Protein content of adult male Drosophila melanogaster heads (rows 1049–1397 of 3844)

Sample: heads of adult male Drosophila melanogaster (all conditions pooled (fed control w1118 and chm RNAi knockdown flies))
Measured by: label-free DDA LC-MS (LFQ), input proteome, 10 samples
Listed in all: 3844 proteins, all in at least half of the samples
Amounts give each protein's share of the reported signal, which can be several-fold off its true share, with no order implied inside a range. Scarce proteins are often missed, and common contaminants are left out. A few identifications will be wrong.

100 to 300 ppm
26-29kD-proteinase (26-29-p); Long-chain-fatty-acid--CoA ligase (ACSL1); Adenosine kinase, isoform A (AdenoK); Alanine--tRNA ligase, cytoplasmic (AlaRS); Actin-related protein 2/3 complex subunit 4 (Arpc4); E2 ubiquitin-conjugating enzyme (BcDNA:RE63412); FI09204p (BcDNA:RH70154); Probable malonyl-CoA-acyl carrier protein transacylase, mitochondrial (beg); Brother of rumpel (bumpel); Calcium/calmodulin dependent protein kinase I (CaMKI).
Serine/threonine-protein phosphatase 2B catalytic subunit 3 (CanA-14F); Peripheral plasma membrane protein CASK (CASK); Methylthioribose-1-phosphate isomerase (CG11334); Aminopeptidase (CG11688); BolA-like protein DDB_G0274169 (CG13621); Uncharacterized protein, isoform D (CG14308); Uncharacterized protein, isoform R (CG3960); Cuticular protein 100A (Cpr100A); C-terminal binding protein, isoform B (CtBP); Probable cytochrome P450 6a23 (Cyp6a23).
LD37169p (dHspB8); Dipeptidase B, isoform A (Dip-B); Sugar phosphate phosphatase (Dmel\CG11474); IP11926p (Dmel\CG11893); RE18811p (Dmel\CG12177); GH14494p (Dmel\CG17919); FMN hydroxy acid dehydrogenase domain-containing protein (Dmel\CG18003); Uncharacterized protein, isoform C (Dmel\CG32052); Uncharacterized protein, isoform A (Dmel\CG32544); Amino_oxidase domain-containing protein (Dmel\CG5653).
CG7409 (Dmel\CG7409); RE10908p (Dmel\CG8613); Putative peptidyl-prolyl cis-trans isomerase dodo (dod); Drosomycin (Drs); Eukaryotic translation initiation factor 4G1, isoform A (eIF4G1); Elongin C, isoform A (EloC); GCS light chain (Gclm); Glucosidase II subunit alpha (GCS2alpha); glutamine--fructose-6-phosphate transaminase (isomerizing) (Gfat2); EG:25E8.1 protein (GRP170).
Membrane-associated protein Hem (Hem); High mobility group protein Z (HmgZ); Heterogeneous nuclear ribonucleoprotein K, isoform A (HnRNP-K); Heterogeneous nuclear ribonucleoprotein 87F (Hrb87F); Kinesin light chain (Klc); Lysosome-associated membrane glycoprotein 5 (Lamp1); Mitochondrial Rho GTPase (Miro); Myopic (mop); GM03767p (mRpL12); Integrin beta-PS (mys).
Nascent polypeptide-associated complex subunit alpha (Nacalpha); NADH dehydrogenase [ubiquinone] 1 beta subcomplex subunit 11, mitochondrial (NP15.6); Niemann-Pick type C-2g, isoform A (Npc2g); Leukotriene A(4) hydrolase (pepCG10602); Phosphatidylinositol 4-kinase III alpha, isoform C (PI4KIIIalpha); Protein kinase C, brain isozyme (Pkc53E); Protein peanut (pnut); Proteasome subunit beta (Prosbeta2); MAP kinase-activating death domain protein (Rab3-GEF); RE47308p (Rbp1-like).
GH26440p (Rbp9); Opsin Rh4 (Rh4); Large ribosomal subunit protein uL13 (RpL13A); Large ribosomal subunit protein eL37A (RpL37-1); 26S proteasome regulatory subunit 4 (Rpt2); 26S proteasome regulatory complex subunit p48A (Rpt3); GH15296p (Scp1); Secretory 24AB, isoform C (Sec24AB); Synaptobrevin (Syb); Synaptotagmin 7, isoform A (Syt7).
AT08565p (Txl); Ubiquitin conjugation factor E4 A (Ube4A); Kinesin-like protein unc-104 (unc-104).

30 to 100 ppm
Guanylate binding protein 128up (128up); Acyl-coenzyme A oxidase 1 (Acox1); Medium-chain acyl-CoA ligase ACSF2, mitochondrial (Acsf2); Actin, larval muscle (Act79B); Acireductone dioxygenase (Adi1); Argonaute protein (AGO1); 1-Acylglycerol-3-phosphate O-acyltransferase 3, isoform E (Agpat3); Alanine--glyoxylate aminotransferase (Agxt); AMP deaminase (AMPdeam); VhaAC45-related protein, isoform A (anon-EST:Posey81); Peptidase S1 domain-containing protein (anon-WO0140519.6); Carboxypeptidase (anon-WO02059370.13); Aldehyde oxidase 3, isoform A (AOX3); ADP-ribosylation factor 6 (Arf6); ADP-ribosylation factor-like protein 8 (Arl8); Actin-related protein 2/3 complex subunit 3 (Arpc3A); OCIA domain-containing protein 1 (asrij); Autophagy-related protein 3 (Atg3); Ubiquitin-like modifier-activating enzyme ATG7 (Atg7); Antioxidant 1 copper chaperone, isoform A (Atox1); Phospholipid-transporting ATPase (ATP8A); Uncharacterized protein, isoform N (BcDNA:RH27395); MIP21654p (BcDNA:RH42907).
Blue cheese (bchs); Uncharacterized protein, isoform A (BEST:CK00496); Coatomer subunit beta' (beta'COP); Phenylalanine--tRNA ligase beta subunit (beta-PheRS); Bomanin bicipital 2, isoform A (BomBc2); Protein bride of sevenless (boss); TA01656p1 (BVR); Calcium-dependent secretion activator (Cadps); Cystathionine beta-synthase (Cbs); Superoxide dismutase (Ccs); Crammer (cer); MIP06012p (CG10135); Probable protein phosphatase CG10417 (CG10417); Dolichyl-diphosphooligosaccharide--protein glycosyltransferase subunit 1 (CG5364); NECAP-like protein CG9132 (CG9132); Charged multivesicular body protein 1, isoform A (Chmp1); High-affinity choline transporter 1 (ChT); Chitinase 6, isoform K (Cht6); Molybdenum cofactor synthesis protein cinnamon (cin); Translocon-associated protein subunit gamma (CK01296); Chloride intracellular channel Clic (Clic); ATP-dependent Clp protease proteolytic subunit (ClpP); Collagen alpha-1(IV) chain (Col4a1).
Cortactin, isoform A (Cortactin); RH19679p (COX7B); F-actin-capping protein subunit alpha (cpa); Cuticular protein 64Ad (Cpr64Ad); Cuticular protein 92F (Cpr92F); Cleavage and polyadenylation specificity factor subunit 5 (Cpsf5); Cleavage and polyadenylation specificity factor subunit 6 (Cpsf6); GH04232p (CT16527); GH22994p (CT28495); Uncharacterized protein, isoform A (CT40493); Cathepsin F (CtsF); Probable cytochrome P450 12a4, mitochondrial (Cyp12a4); Probable cytochrome P450 28a5 (Cyp28a5); Cytochrome P450 6g1 (Cyp6g1); Cytochrome P450 9b2 (Cyp9b2); Probable cytochrome P450 9f2 (Cyp9f2); Division abnormally delayed protein (dally); DEAD-box helicase Dbp80 (Dbp80); Aromatic-L-amino-acid decarboxylase (Ddc); Dek, isoform A (Dek); Guanine deaminase (DhpD); Dilute class unconventional myosin, isoform C (didum); Dorsal-related immunity factor Dif (Dif).
GH11066p (Dmel\CG10560); LD44267p (Dmel\CG1105); FGGY carbohydrate kinase domain-containing protein (Dmel\CG11594); LD37516p (Dmel\CG11771); GH15213p (Dmel\CG12065); RE01652p (Dmel\CG12171); Glyoxylate reductase/hydroxypyruvate reductase (Dmel\CG1236); Uncharacterized protein, isoform B (Dmel\CG13026); Plasminogen receptor (KT) (Dmel\CG13404); Putative sodium-coupled neutral amino acid transporter 11 (Dmel\CG13743); Uncharacterized protein (Dmel\CG14095); Pyridoxal-dependent decarboxylase domain-containing protein 1 (Dmel\CG1486); Uncharacterized protein, isoform E (Dmel\CG1674); Uncharacterized protein, isoform A (Dmel\CG16826); RH48101p (Dmel\CG17121); GEO12665p1 (Dmel\CG17734); Cytochrome b5-related protein (Dmel\CG17928); LD45843p (Dmel\CG18135); SD04017p (Dmel\CG1902); GEO05313p1 (Dmel\CG1943); GEO08105p1 (Dmel\CG30197); RE29468p (Dmel\CG42258); Uncharacterized protein, isoform B (Dmel\CG4467).
LD34147p (Dmel\CG5080); FI07666p (Dmel\CG5377); RE14195p (Dmel\CG6225); GH14779p (Dmel\CG7054); NAD kinase 2, mitochondrial (Dmel\CG8080); LD35843p (Dmel\CG8187); Uncharacterized protein, isoform B (Dmel\CG8289); Uncharacterized protein, isoform C (Dmel\CG8547); Uncharacterized protein, isoform C (Dmel\CG8927); Acetyl-CoA acetyltransferase 2 (Dmel\CG9149); RH17287p (Dmel\CG9360); GH19483p (Dmel\CG9581); SD21513p (Dmel\CG9784); Endoplasmic reticulum protein 44, isoform C (Dmel\CG9911); Dodeca-satellite-binding protein 1, isoform A (Dp1); Ubiquitin-conjugating enzyme E2-17 kDa (eff); GH18858p (EG:103E12.2); Eukaryotic translation initiation factor eIF1 (eIF1); Eukaryotic translation initiation factor 2 subunit 1 (eIF2alpha); Eukaryotic translation initiation factor 3 subunit B (eIF3b); Eukaryotic translation initiation factor 3 subunit I (eIF3i); Eukaryotic translation initiation factor 4E1 (eIF4E1); Protein elav (elav).
Elongin B (EloB); ER membrane protein complex subunit 3 (EMC3); Epithelial membrane protein, isoform E (emp); Eukaryotic translation release factor 3, isoform C (eRF3); Extended synaptotagmin-like protein 2, isoform A (Esyt2); FK506-binding protein 59 (Fkbp59); Frequenin-1 (Frq1); Calcium channel flower (fwe); Glucose-6-phosphate 1-dehydrogenase (G6pd); Gilgamesh, isoform L (gish); AT27789p (glo); Glucosamine-6-phosphate deaminase (Gnpda); LD40224p (Grx3); Glutathione S transferase D9, isoform A (GstD9); Glutathione S transferase E2 (GstE2); Glutathione S transferase E6 (GstE6); Probable maleylacetoacetate isomerase 2 (GstZ2); Guanylyl cyclase beta-subunit at 100B (Gycbeta100B); Host cell factor (Hcf); Histone deacetylase 6, isoform F (HDAC6); Adipocyte plasma membrane-associated protein Hemomucin (Hmu); BcDNA.GH02636 (hoe1); NHP2-like protein 1 homolog (hoip).
Heat shock protein 27 (Hsp27); GH21176p (Hyccin); Isoleucyl-tRNA synthetase, isoform A (IleRS); IGF-II mRNA-binding protein, isoform L (Imp); Inositol polyphosphate 1-phosphatase (Ipp); Inositol 1,4,5-trisphosphate receptor (Itpr); Jabba, isoform E (Jabba); Epoxide hydrolase (Jheh1); Kynurenine formamidase (KFase); Protein krasavietz (kra); FI04487p (Kyat); L(2)01289 long form (l(2)01289); Lethal (2) k09913, isoform G (l(2)k09913); Lethal (3) 80Fj, isoform A (l(3)80Fj); Laminin subunit beta-1 (LanB1); Short-chain dehydrogenase/reductase 3 (Ldsdh1); Protein lingerer (lig); Lysyl oxidase-like 2 (Loxl2); GM14617p (Mccc1); Elongation factor G, mitochondrial (mEFG1); Methionyl-tRNA synthetase (MetRS); MIP15217p (mfas); Peroxisomal multifunctional enzyme type 2 (Mfe2).
Inositol oxygenase (Miox); MOB kinase activator-like 4 (Mob4); Mitochondrial ribosomal protein L43 (mRpL43); D-Importin 7/RanBP7 (msk); NADH-ubiquinone oxidoreductase chain 4 (mt:ND4); NADH-ubiquinone oxidoreductase chain 5 (mt:ND5); N-acetyl-D-glucosamine kinase (Nagk); Neurocalcin homolog (Nca); Nckx30C, isoform E (Nckx30C); NADH dehydrogenase (Ubiquinone) B12 subunit, isoform A (ND-B12); NADH dehydrogenase [ubiquinone] 1 alpha subcomplex subunit 1 (ND-MWFE); Cytokine-like nuclear factor N-PAC (Ndf); Lysophospholipid acyltransferase 5 (nes); Splicing factor 3A subunit 3 (noi); Protein no-on-transient A (nonA); NPC intracellular cholesterol transporter 2 homolog a (Npc2a); Neuropeptide-like 1 (Nplp1); nucleoside diphosphate phosphatase (NTPase); Optic atrophy 1, isoform C (Opa1); Dolichyl-diphosphooligosaccharide--protein glycosyltransferase 48 kDa subunit (Ost48); Guanylate kinase (oya); LD21067p (PAPLA1); [Pyruvate dehydrogenase (acetyl-transferring)] kinase, mitochondrial (Pdk).
GM14286p (Pdp); Phosphoenolpyruvate carboxykinase [GTP] (Pepck1); LD20793p (PeriA); Phosphoglucomutase 2a (Pgm2a); DNA damage-binding protein 1 (pic); Transmembrane protein 11 homolog, mitochondrial (Pmi); Protein purity of essence (poe); Proteasome subunit alpha type-2 (Prosalpha2); Proteasome subunit alpha type-5 (Prosalpha5); Proteasome subunit beta (Prosbeta5); Pre-mRNA processing factor 8 (Prp8); Pastrel, isoform E (pst); Beta-alanine synthase (pyd3); Quemao, isoform A (qm); Ras-related protein Rab-14 (Rab14); Ras-related protein Rac2 (Rac2); DNA repair protein Rad23 (Rad23); Ras-related protein Rap1 (Rap1); RIM-binding protein, isoform J (Rbp); RNA-binding protein Musashi homolog Rbp6 (Rbp6); Regulator of chromosome condensation (Rcc1); LD24793p (Ref1); RuvB-like helicase 2 (rept).
Neurobeachin (rg); Opsin Rh3 (Rh3); Rho GTPase-activating protein 190 (RhoGAPp190); AT27578p (rin); LD23870p (RnpS1); Protein rogdi (rogdi); 26S proteasome non-ATPase regulatory subunit 4 (Rpn10); Probable 26S proteasome non-ATPase regulatory subunit 3 (Rpn3); 26S proteasome non-ATPase regulatory subunit 11 (Rpn6); 26S proteasome regulatory complex subunit p39A (Rpn9); Small ribosomal subunit protein uS14 (RpS29); 26S proteasome regulatory complex subunit p48B (Rpt1); Regulatory particle triple-A ATPase 4 (Rpt4); 26S proteasome regulatory complex subunit p50 (Rpt5); NAD(P)H oxidoreductase RTN4IP1, mitochondrial (Rtn4ip1); Pleckstrin homology domain-containing family F member 1 homolog (rush); Phosphatidylinositol-3-phosphatase SAC1 (Sac1); RNA helicase aquarius (salsa); Scavenger receptor acting in neural tissue and majority of rhodopsin is absent, isoform A (santa-maria); Succinyl-CoA:3-ketoacid-coenzyme A transferase, mitochondrial (Scot); AT30002p (sda); Secretory 31, isoform A (Sec31); Peptide-methionine (R)-S-oxide reductase (SelR).
Septin (Septin4); FI03450p (serp); LD24721p (Sgt); Sidestep VIII, isoform D (side-VIII); Smallminded protein (smid); RE15265p (Sms); RE25571p (Spar); Phenoloxidase-activating factor 2 (Sph35); FI01422p (Spn43Ab); Calcium-transporting ATPase (SPoCk); LD29830p (Srp54); Signal recognition particle subunit SRP68 (Srp68); RNA polymerase II transcriptional coactivator (Ssb-c31a); Stress-induced-phosphoprotein 1 (Stip1); IP15825p (Stoml2); Lipid droplet-associated hydrolase (sturkopf); RE01730p (Swim); GH15759p (sxe2); LD46328p (Synd); Synaptogyrin (Syngr); Syncrip, isoform J (Syp); Thioester-containing protein 2, isoform B (Tep2); Transglutaminase, isoform B (Tg).
Mitochondrial import inner membrane translocase subunit Tim8 (Tim8); Mitochondrial import inner membrane translocase subunit Tim9 (Tim9a); FI20012p1 (tmod); FI03495p (Tom70); Tomosyn, isoform C (Tomosyn); Troponin C, isoform 3 (TpnC73F); Trehalase (Treh); Transferrin 2 (Tsf2); Tetraspanin (Tsp66E); Tenzing norgay, isoform B (tzn); Unextended protein (uex); UDP-glucuronosyltransferase (Ugt49B1); Ubiquitin carboxyl-terminal hydrolase (Usp14); Vajk1, isoform B (Vajk1); Varicose, isoform C (vari); Vermiform, isoform H (verm); Vesicular GABA transporter (VGAT); LD07162p (vig); Vacuolar protein sorting-associated protein 35 (Vps35); ATP-dependent zinc metalloprotease YME1L (YME1L); LD37574p (yps); Peptidylprolyl isomerase (zda); Zormin, isoform I (zormin).